Timm9 (Mitochondrial import inner membrane translocase subunit Tim9), Mus musculus (entries 1 to 170 of 341)

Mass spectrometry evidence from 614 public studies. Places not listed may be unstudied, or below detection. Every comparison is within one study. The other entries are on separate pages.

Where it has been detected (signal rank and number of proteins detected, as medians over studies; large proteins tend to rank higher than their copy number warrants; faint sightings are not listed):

  intestinal crypts: #270 of 4100 (1 study)
  kidney tubules: #390 of 6100 (2 studies)
  hepatoma cells: #480 of 8600 (1 study)
  cultured hippocampal neurons: #480 of 4400 (1 study)
  liver-recruited macrophages: #510 of 4600 (1 study)
  hypothalamus: #580 of 5000 (8 studies, middle half 440 to 600)
  Neuro-2a cells: #500 of 3500 (3 studies, 350 to 1100)
  peritoneal macrophages: #700 of 6800 (1 study)
  dentate gyrus: #530 of 3800 (2 studies, 520 to 550)
  muscle-tendon junction: #510 of 3400 (1 study)
  small cell lung cancer cells: #680 of 5700 (1 study)
  right ventricle: #630 of 4800 (4 studies, 460 to 950)
  cerebral microvessels: #460 of 2300 (1 study)
  cortex: #610 of 3400 (4 studies, 480 to 1200)
  Purkinje cells: #550 of 2600 (1 study)
  left ventricle: #730 of 4700 (6 studies, 460 to 1700)
  mast cells: #870 of 6600 (1 study)
  cerebellum: #730 of 4500 (10 studies, middle half 610 to 1500)
  striatum: #790 of 5200 (8 studies, middle half 680 to 1200)
  hematopoietic stem cells: #780 of 5100 (2 studies, 650 to 920)
  hepatocytes: #670 of 3600 (4 studies, 390 to 1700)
  splenic red pulp macrophages: #900 of 6400 (1 study)
  mIMCD-3 cells: #810 of 5100 (2 studies, 490 to 1100)
  lung adenocarcinoma cells: #860 of 5500 (1 study)
  cardiomyocytes: #860 of 5500 (3 studies, 800 to 870)
  mini-oocytes: #910 of 6000 (1 study)
  oocytes: #700 of 3500 (2 studies, 650 to 750)
  intestine: #1000 of 7600 (3 studies, 700 to 2400)
  heart left ventricle: #580 of 2200 (6 studies, 380 to 1300)
  hematopoietic progenitor cells: #1100 of 6600 (1 study)
  cortical neurons: #990 of 5800 (6 studies, 450 to 3100)
  BV-2 cells: #1000 of 6000 (5 studies, 640 to 4200)
  glomerulus: #1100 of 6300 (3 studies, 480 to 1100)
  pluripotent stem cells: #1100 of 7000 (1 study)
  motor cortex: #630 of 2100 (1 study)
  nucleus accumbens: #560 of 1500 (3 studies, 530 to 670)
  olfactory bulb: #1000 of 5200 (2 studies, 910 to 1200)
  kidney medullary cells: #940 of 4200 (1 study)
  skeletal muscle fibers: #620 of 1800 (1 study)
  cortico-hippocampal neurons: #920 of 3800 (1 study)
  brain: #1100 of 5000 (38 studies, middle half 710 to 2000)
  hippocampus: #980 of 4300 (42 studies, middle half 680 to 1300)
  heart: #890 of 3400 (33 studies, middle half 720 to 1200)
  preCFU-E bone marrow progenitors: #1000 of 4400 (1 study)
  cochlea: #550 of 1300 (1 study)
  heart infarct border zone: #830 of 2900 (1 study)
  medial forebrain bundle: #600 of 1500 (1 study)
  spinal cord: #920 of 3500 (3 studies, 540 to 2600)
  intestinal epithelial cells: #1400 of 7300 (1 study)
  Y1 cells: #930 of 3400 (1 study)
  caudate putamen: #620 of 1500 (1 study)
  tendon: #980 of 3600 (1 study)
  GT1-7 cells: #990 of 3700 (1 study)
  ventral tegmental area: #930 of 3200 (1 study)
  cerebral cortex: #1100 of 4800 (14 studies, middle half 690 to 1700)
  immortalized bone marrow-derived macrophages: #1100 of 4400 (5 studies, 700 to 2900)
  frontal cortex: #1100 of 4200 (3 studies, 570 to 1900)
  gonadal white adipocytes: #1500 of 7600 (1 study)
  brown adipose tissue: #1100 of 4300 (9 studies, middle half 740 to 1400)
  corpus callosum: #1200 of 5100 (2 studies, 1100 to 1400)
  full-grown oocytes: #1100 of 3800 (2 studies, 770 to 1400)
  3T3-L1 adipocytes: #830 of 2200 (1 study)
  cortical cultures (Mus musculus with Human alphaherpesvirus 1): #1100 of 4100 (1 study)
  Hoxb8 progenitor cells: #1300 of 4800 (1 study)
  kidney: #1300 of 5100 (22 studies, middle half 1000 to 1900)
  cortical cultures: #1200 of 4200 (1 study)
  left atrium: #1400 of 5300 (2 studies, 880 to 1800)
  pancreatic cancer cells: #1600 of 7100 (1 study)
  thalamus: #1400 of 5200 (2 studies, 640 to 2100)
  CD4+ T cells: #1500 of 6100 (7 studies, 900 to 5300)
  CD8+ T cells: #1500 of 6100 (10 studies, middle half 1300 to 2300)
  jejunum: #1600 of 6700 (2 studies, 1400 to 1800)
  RAW264.7 cells: #1400 of 5100 (2 studies, 800 to 2000)
  kidney cortex: #820 of 1700 (1 study)
  blastocyst: #1300 of 4300 (4 studies, 720 to 3000)
  embryonic cerebral cortex: #1600 of 6200 (2 studies, 1500 to 1700)
  peritoneal exudate cells: #1400 of 4700 (1 study)
  activated splenocytes: #1500 of 5000 (1 study)
  colon absorptive progenitor cells: #830 of 1600 (1 study)
  spleen: #1800 of 7500 (9 studies, middle half 1600 to 3400)
  reprogrammed hepatocytes: #1300 of 3800 (1 study)
  primary neurons: #620 of 900 (1 study)
  colon epithelium (Mus musculus with Citrobacter rodentium): #1700 of 6300 (1 study)
  pancreatic islets: #1600 of 5900 (3 studies, 1200 to 2100)
  right atrium: #1500 of 5500 (2 studies, 990 to 2100)
  liver: #1500 of 4800 (73 studies, middle half 1100 to 2100)
  metaphase II oocytes: #860 of 1600 (1 study)
  colon enterocytes: #820 of 1500 (1 study)
  Ba/F3 cells: #1500 of 4900 (3 studies, 1400 to 1700)
  spleen T cells: #1200 of 3300 (1 study)
  preMegE bone marrow progenitors: #1400 of 4200 (1 study)
  stomach: #1900 of 8000 (2 studies, 1500 to 2400)
  colon crypt stem cells: #860 of 1600 (1 study)
  blood progenitor cells: #2000 of 8300 (1 study)
  small intestine: #1800 of 6900 (1 study)
  NCU10K cells: #1300 of 3600 (1 study)
  cardiac outflow tract: #1700 of 6200 (1 study)
  femur: #1700 of 6200 (1 study)
  intestinal organoids: #1500 of 4600 (3 studies, 1400 to 2000)
  ventral mesencephalon: #860 of 1500 (1 study)
  pancreatic epithelial cells: #1700 of 5400 (1 study)
  astrocytes: #1900 of 6800 (2 studies, 1500 to 2300)
  brain endothelial cells: #1600 of 4900 (4 studies, 1300 to 2500)
  pelvis: #1800 of 6100 (1 study)
  embryo: #1700 of 5400 (2 studies, 1200 to 2200)
  primary myoblasts: #1600 of 5000 (2 studies, 930 to 2300)
  circle of Willis: #1500 of 4000 (1 study)
  Pfa1 cells: #1500 of 4100 (1 study)
  Hoxb8-derived macrophages: #1700 of 5100 (2 studies, 1300 to 2000)
  soleus muscle: #1200 of 2700 (3 studies, 990 to 1600)
  mixed forebrain culture: #1400 of 3300 (1 study)
  forearm bone: #1900 of 6400 (1 study)
  adipose tissue: #1900 of 6500 (1 study)
  quadriceps muscle: #1300 of 3100 (3 studies, 500 to 1700)
  inhibitory forebrain neurons: #1500 of 3800 (1 study)
  prefrontal cortex: #1800 of 5600 (4 studies, 840 to 2200)
  thymus: #2100 of 7800 (3 studies, 1600 to 3500)
  Paneth cells: #1600 of 4600 (1 study)
  mammary tumor cells: #1300 of 2700 (1 study)
  C2C12 myotubes: #1500 of 3800 (3 studies, 890 to 2100)
  renal proximal tubule cells: #1100 of 2000 (1 study)
  skeletal muscle: #1600 of 3700 (10 studies, middle half 1400 to 1700)
  fibroblasts: #2000 of 6400 (2 studies, 1800 to 2300)
  naive CD4+ T cells: #1400 of 3100 (1 study)
  T cells: #2200 of 6800 (2 studies, 1700 to 2600)
  MIN6 cells: #2000 of 5600 (2 studies, 1100 to 2800)
  rectus femoris muscle: #1400 of 2700 (1 study)
  2-cell embryo: #1100 of 1800 (2 studies, 980 to 1300)
  colon: #2400 of 8200 (4 studies, 2100 to 2700)
  germinal vesicle oocytes: #1000 of 1600 (1 study)
  ovary: #2200 of 6900 (2 studies, 1500 to 3000)
  microglia: #2000 of 5600 (6 studies, 1400 to 3200)
  pancreas: #2300 of 7400 (2 studies, 2300 to 2400)
  Hepa 1-6 cells: #2100 of 6100 (2 studies, 1500 to 2800)
  B16-F10 cells: #2400 of 7400 (1 study)
  peritoneal mast cells: #1900 of 4700 (1 study)
  1-cell embryo: #1200 of 2000 (2 studies, 820 to 1700)
  Paneth cells (Mus musculus with Salmonella enterica): #1900 of 4600 (1 study)
  mammary xenograft tumor (Homo sapiens with Mus musculus): #2500 of 8100 (1 study)
  type II pneumocytes: #1100 of 1600 (1 study)
  submandibular gland: #1700 of 3900 (1 study)
  Pfa1 embryonic fibroblasts: #1200 of 1900 (1 study)
  round spermatids: #2200 of 6100 (2 studies, 1900 to 2500)
  muscle: #1700 of 3500 (2 studies, 1600 to 1800)
  cytotoxic T cells: #2300 of 6700 (4 studies, 1700 to 2900)
  embryonic stem cells: #2000 of 5000 (20 studies, middle half 1500 to 2700)
  MutuDC cells: #2300 of 6400 (1 study)
  morula: #1900 of 4300 (2 studies, 920 to 2900)
  retina: #1600 of 3000 (8 studies, middle half 1200 to 1900)
  spinal cord neural stem cells: #2100 of 5400 (1 study)
  hippocampal neurons: #2500 of 7300 (2 studies, 1000 to 3900)
  LLC cells: #2100 of 5500 (1 study)
  cecum: #1900 of 4200 (1 study)
  RIL-175 cells: #1300 of 1900 (1 study)
  AML12 cells: #1900 of 4100 (3 studies, 1500 to 4700)
  MII oocytes: #2100 of 5200 (3 studies, 1600 to 3600)
  Hoxb8-FL cells: #1500 of 2600 (1 study)
  pancreatic cancer organoids: #2100 of 5100 (1 study)
  colon (Mus musculus with Citrobacter rodentium): #2100 of 4700 (1 study)
  bone marrow: #1500 of 2600 (3 studies, 820 to 2800)
  aorta: #2000 of 4400 (3 studies, 1000 to 2300)
  gastrocnemius muscle: #1800 of 3800 (4 studies, 1300 to 2200)
  LM3 cells: #2300 of 5800 (1 study)
  iKras PDAC cells: #2200 of 5100 (1 study)
  prostate: #1700 of 3100 (2 studies, 1500 to 1800)
  osteoclasts: #1800 of 3400 (1 study)
  abscess interface (Mus musculus with Staphylococcus aureus): #1400 of 2200 (1 study)
  4-cell embryo: #1700 of 3300 (2 studies, 840 to 2700)
  8-cell embryo: #1500 of 2400 (3 studies, 760 to 2600)
  granulosa cells: #1700 of 3200 (1 study)